**Zinc finger protein 976 (Zfp976), Mus musculus**

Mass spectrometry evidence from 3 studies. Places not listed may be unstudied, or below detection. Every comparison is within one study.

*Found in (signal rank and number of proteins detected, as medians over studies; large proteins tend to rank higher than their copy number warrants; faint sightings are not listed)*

* pluripotent stem cells; no. 4600 of 7000 (1 study)

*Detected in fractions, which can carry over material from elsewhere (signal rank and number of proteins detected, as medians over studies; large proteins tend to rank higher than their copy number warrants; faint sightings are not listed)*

* embryonic stem cells, chromatin; no. 1500 of 7900 (1 study)

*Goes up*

* mouse E14Tg2a embryonic stem cells; serum/LIF steady state vs 2iL ground state: 1.8× (n=3)